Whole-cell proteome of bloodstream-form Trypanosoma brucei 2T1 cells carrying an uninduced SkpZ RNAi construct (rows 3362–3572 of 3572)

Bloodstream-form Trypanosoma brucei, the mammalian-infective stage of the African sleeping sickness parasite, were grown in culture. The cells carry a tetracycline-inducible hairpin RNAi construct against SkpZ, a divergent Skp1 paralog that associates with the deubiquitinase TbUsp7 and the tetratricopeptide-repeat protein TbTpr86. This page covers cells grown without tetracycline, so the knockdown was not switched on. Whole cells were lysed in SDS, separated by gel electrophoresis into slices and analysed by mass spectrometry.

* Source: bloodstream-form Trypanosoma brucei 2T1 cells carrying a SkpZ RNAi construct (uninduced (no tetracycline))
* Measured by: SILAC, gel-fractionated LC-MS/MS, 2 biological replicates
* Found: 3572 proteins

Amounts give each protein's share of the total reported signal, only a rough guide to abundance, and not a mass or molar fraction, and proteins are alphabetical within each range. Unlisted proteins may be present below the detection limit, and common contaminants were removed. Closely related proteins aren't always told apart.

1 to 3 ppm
kinesin K39, putative (Tb11.v5.0493); hypothetical protein, conserved (Tb11.v5.0517); hypothetical protein, conserved (Tb11.v5.0902); Tubulin/FtsZ family, putative (Tb927.1.1540); PIN domain-containing protein (Tb927.1.1790); TBC1 domain family member 20/GTPase, putative (Tb927.1.3220); predicted WD40 repeat protein (Tb927.10.11580); hypothetical protein, conserved (Tb927.10.13230); Domain of unknown function DUF21, putative (Tb927.10.13660); CMGC/DYRK protein kinase, putative (Tb927.10.15020); hypothetical protein, conserved (Tb927.10.15160).
hypothetical protein, conserved (Tb927.10.15700); Ubiquitin family, putative (Tb927.10.2260); hypothetical protein, conserved (Tb927.10.2720); splicing factor PTSR1 interacting protein (Tb927.10.2910); glycerol-3-phosphate acyltransferase, putative (Tb927.10.3100); hypothetical protein, conserved (Tb927.10.3590); hypothetical protein, conserved (Tb927.10.3670); ribonuclease H, putative (Tb927.10.5070); Protein C21orf2 homolog, putative (Tb927.10.5130); pre-mRNA splicing factor ATP-dependent RNA helicase, putative (Tb927.10.5280); GPI alpha-mannosyltransferase III (Tb927.10.5560).
procyclin-associated gene 2 (PAG2) protein, putative (Tb927.10.5690); CBF/Mak21 family, putative (Tb927.10.6320); base J-associated glucosyltransferase (Tb927.10.6900); sterol 24-c-methyltransferase, putative (Tb927.10.6950); small nuclear RNA-activating protein (Tb927.10.7070); RNA interference factor 4 (Tb927.10.8880); Cullin binding, putative (Tb927.10.9090); Ribosomal protein L1p/L10e family, putative (Tb927.10.920); RNA-editing-associated protein 1 (Tb927.10.9720); hypothetical protein, conserved (Tb927.11.10140); hypothetical protein, conserved (Tb927.11.10180).
DNA-directed RNA polymerase I subunit, putative (Tb927.11.10420); LSU ribosomal protein, mitochondrial, putative (Tb927.11.10570); pre-mRNA-splicing factor CWC22, putative (Tb927.11.10750); acyl-CoA dehydrogenase, putative (Tb927.11.11780); R3H domain containing protein, putative (Tb927.11.11790); prefoldin subunit, putative (Tb927.11.12910); UEV domain/Zinc finger, C3HC4 type (RING finger), putative (Tb927.11.13150); LEM3 (ligand-effect modulator 3) family / CDC50 family, putative (Tb927.11.13200); hypothetical protein, conserved (Tb927.11.13660); hypothetical protein, conserved (Tb927.11.1400); kinetoplast polyadenylation/uridylation factor 2 (Tb927.11.14380).
Polypeptide deformylase 1 (Tb927.11.14520); Bifunctional Monophosphate RNA Kinase/RNA guanylyltransferase (Tb927.11.14580); procyclin-associated gene 2-like protein, putative (Tb927.11.14600); expression site-associated gene 2 (ESAG2) protein, putative (Tb927.11.14620); hypothetical protein, conserved (Tb927.11.14990); Basal body protein (Tb927.11.15070); hypothetical protein, conserved (Tb927.11.15310); hypothetical protein, conserved (Tb927.11.15740); DNA replication licensing factor MCM7 (Tb927.11.16140); hypothetical protein, conserved (Tb927.11.16330); SUMO-interacting motif-containing protein (Tb927.11.16470).
Concanavalin A-like lectin/glucanases superfamily/SPRY domain/HECT-domain (ubiquitin-transferase), putative (Tb927.11.3390); hypothetical protein (Tb927.11.365); hypothetical protein, conserved (Tb927.11.4520); TPR repeat/SET domain containing protein, putative (Tb927.11.5120); hypothetical protein (Tb927.11.5365); hypothetical protein, conserved (Tb927.11.5760); tatD related deoxyribonuclease, putative (Tb927.11.6090); hypothetical protein, conserved (Tb927.11.6260); hypothetical protein, conserved (Tb927.11.6310); 3-methylcrotonoyl-CoA carboxylase beta subunit, putative (Tb927.11.6630); pterin-4-alpha-carbinolamine dehydratase, putative (Tb927.11.7040).
DNA repair protein, putative (Tb927.11.750); Gp63-1 surface protease homolog, putative (Tb927.11.7720); Uncharacterised protein family (UPF0220), putative (Tb927.11.8850); Elongation factor G 2, mitochondrial, putative (Tb927.11.8980); differentiation inhibitory kinase (Tb927.11.9270); oxidoreductase, putative (Tb927.11.9560); Kinetoplastid RNA editing protein 1 (Tb927.2.2470); EMG1/NEP1 methyltransferase, putative (Tb927.2.4980); Meiotic cell cortex C-terminal pleckstrin homology, putative (Tb927.2.5010); Vesicle-associated membrane protein 7 (Tb927.2.5120); Rab3 GTPase-activating protein catalytic subunit, putative (Tb927.3.1550).
CMGC/CLK family protein kinase, putative (Tb927.3.1610); hypothetical protein, conserved (Tb927.3.1810); kinetoplastid kinetochore protein 17 (Tb927.3.2330); SUMO-interacting motif-containing protein (Tb927.3.3170); Golgi vesicular membrane trafficking protein, putative (Tb927.3.3720); hypothetical protein, conserved (Tb927.3.4120); Zinc finger CCCH domain-containing protein 8 (Tb927.3.5250); hypothetical protein, conserved (Tb927.4.1160); probable rRNA maturation factor YbeY, putative (Tb927.4.1440); cytochrome b5-like Heme/Steroid binding domain containing protein, putative (Tb927.4.1670); hypothetical protein, conserved (Tb927.4.3090).
Ribosome maturation protein SDO1 (Tb927.4.3140); hypothetical protein, conserved (Tb927.4.4110); hypothetical protein, conserved (Tb927.4.4550); hypothetical protein, conserved (Tb927.4.4560); Cullin 6, putative (Tb927.4.4760); Nucleolar protein 61 (Tb927.4.4950); hypothetical protein, conserved (Tb927.4.510); Flagellum attachment zone protein 11 (Tb927.4.5340); hypothetical protein, conserved (Tb927.5.1800); hypothetical protein, conserved (Tb927.5.1920); hypothetical protein, conserved (Tb927.5.2390).
hypothetical protein, conserved (Tb927.5.2830); Guide RNA binding complex protein 6 (Tb927.5.3010); hypothetical protein (Tb927.5.3100); hypothetical protein, conserved (Tb927.5.3230); helicase, putative (Tb927.5.3940); U6 snRNA-associated Sm-like protein LSm7p (Tb927.5.4030); Uncharacterized protein (Tb927.5.4450); oligosaccharyl transferase subunit, putative (Tb927.5.910); spliceosome-associated protein, putative (Tb927.6.2000); Protein kinase B, putative (Tb927.6.2450); zinc-finger protein, conserved (Tb927.6.3540).
valosin-containing protein homolog, putative (Tb927.6.3790); hypothetical protein, conserved (Tb927.6.3900); hypothetical protein, conserved (Tb927.6.3980); Tripartite Attachment Complex Protein 60 (Tb927.7.1400); Present in the outer mitochondrial membrane proteome 33 (Tb927.7.2960); hypothetical protein, conserved (Tb927.7.4540); Present in the outer mitochondrial membrane proteome 34 (Tb927.7.4890); hypothetical protein, conserved (Tb927.7.5330); hypothetical protein, conserved (Tb927.7.6490); hypothetical protein, conserved (Tb927.7.6950); kinetoplastid-specific dual specificity phosphatase, putative (Tb927.7.7160).
hypothetical protein, conserved (Tb927.7.7220); hypothetical protein, conserved (Tb927.7.910); SUMO-interacting motif-containing protein (Tb927.8.1050); RAVE protein 1 C terminal, putative (Tb927.8.1480); hypothetical protein, conserved (Tb927.8.2150); Basal body protein (Tb927.8.2590); 5-3 exoribonuclease C (Tb927.8.2810); hypothetical protein, conserved (Tb927.8.4560); kinesin, putative (Tb927.8.4840); hypothetical protein, conserved (Tb927.8.5300); Enriched in surface-labeled proteome protein 24 (Tb927.8.6730).
hypothetical protein, conserved (Tb927.8.6790); amino acid transporter, putative (Tb927.8.7700); mediator of rna polymerase ii transcription subunit 7 (Tb927.9.10930); Zeta toxin, putative (Tb927.9.12740); leucine-rich repeat protein (LRRP), putative (Tb927.9.14570); U3 small nucleolar RNA-associated protein 6, putative (Tb927.9.15330); methyltransferase domain containing protein, putative (Tb927.9.2320); hypothetical protein, conserved (Tb927.9.3080); cytochrome oxidase subunit V (Tb927.9.3170); hypothetical protein, conserved (Tb927.9.8240); hypothetical protein, conserved (Tb927.9.8370).
TFIIH basal transcription factor complex helicase/translocase XPB subunit (XPB).

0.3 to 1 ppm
hypothetical protein, conserved (Tb11.v5.0194); Raptor N-terminal CASPase like domain containing protein, putative (Tb927.1.2190); Uncharacterized protein (Tb927.1.2980); Uncharacterized protein (Tb927.1.3860); Uncharacterized protein (Tb927.1.4400); SET domain containing protein, putative (Tb927.1.4720); Utp14 protein, putative (Tb927.10.14330); leucine-rich repeat protein (LRRP), putative (Tb927.10.14460); hypothetical protein, conserved (Tb927.10.330); DDRGK domain containing protein, putative (Tb927.10.3330); hypothetical protein, conserved (Tb927.10.3880); ATP-dependent DEAD/H RNA helicase, putative (Tb927.10.6290); hypothetical protein, conserved (Tb927.10.940); TFIIF-like transcription factor subunit 1 (Tb927.11.1040); Cactus-binding C-terminus of cactin protein, putative (Tb927.11.11610); hypothetical protein, conserved (Tb927.11.13260); expression site-associated gene 4 (ESAG4) protein, putative (Tb927.11.140); hypothetical protein, conserved (Tb927.11.3440); hypothetical protein, conserved (Tb927.11.3450); hypothetical protein, conserved (Tb927.11.4010); hypothetical protein, conserved (Tb927.11.5100); hypothetical protein, conserved (Tb927.11.5560); hypothetical protein, conserved (Tb927.11.5640); cytochrome b5, putative (Tb927.11.6640).
hypothetical protein, conserved (Tb927.11.9850); beta-ketoacyl-ACP reductase (Tb927.2.5210); PRP38 family, putative (Tb927.3.1270); RNA-binding protein, putative (Tb927.3.2000); RNA pseudouridylate synthase, putative (Tb927.3.2130); hypothetical protein, conserved (Tb927.3.3650); exonuclease, putative (Tb927.3.5130); ATP-dependent RNA helicase, putative (Tb927.4.2390); selenoprotein, putative (Tb927.4.3410); hypothetical protein, conserved (Tb927.5.2670); MICOS complex subunit MIC17 (Tb927.5.690); ubiquitin-protein ligase, putative (Tb927.6.2370); SUMO-interacting motif-containing protein (Tb927.6.2570); hypothetical protein, conserved (Tb927.6.410); hypothetical protein, conserved (Tb927.6.4360); hypothetical protein, conserved (Tb927.6.830); hypothetical protein, conserved (Tb927.7.2350); ras-like small GTPase, putative (Tb927.7.3790); receptor-type adenylate cyclase GRESAG 4, putative (Tb927.7.6060); Cupin-like domain containing protein, putative (Tb927.7.660); hypothetical protein, conserved (Tb927.7.6790); zinc finger CCCH domain containing protein 17 (Tb927.7.930); WD domain, G-beta repeat/BING4CT (NUC141) domain containing protein, putative (Tb927.8.2600); 5-methyltetrahydropteroyltriglutamate-homocysteine S-methyltransferase, putative (Tb927.8.2610).
Poly(A)-specific ribonuclease PARN-1 (Tb927.8.2850); Rapamycin-insensitive companion of TOR2 (Tb927.8.3200); hypothetical protein, conserved (Tb927.8.4940); hypothetical protein, conserved (Tb927.8.5400); hypothetical protein (Tb927.8.595); hypothetical protein, conserved (Tb927.8.6720); Kinetoplast polyadenylation factor 3 (Tb927.9.12770); btb/poz domain containing protein, putative (Tb927.9.13060); hypothetical protein, conserved (Tb927.9.2630); hypothetical protein, conserved (Tb927.9.5700).

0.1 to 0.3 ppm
hypothetical protein, conserved (Tb11.v5.0555); Vacuolar sorting protein 9 (VPS9) domain containing protein, putative (Tb11.v5.0853); Enriched in surface-labeled proteome protein 15 (Tb927.10.10840); hypothetical protein, conserved (Tb927.11.2830); hypothetical protein, conserved (Tb927.11.6540); Cornifin (SPRR) family, putative (Tb927.11.7670); expression site-associated gene 5 (ESAG5) protein, putative (Tb927.5.340); kinetoplastid kinetochore protein 12 (Tb927.8.1680).

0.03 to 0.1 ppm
RNA-binding protein, putative (Tb927.3.5460).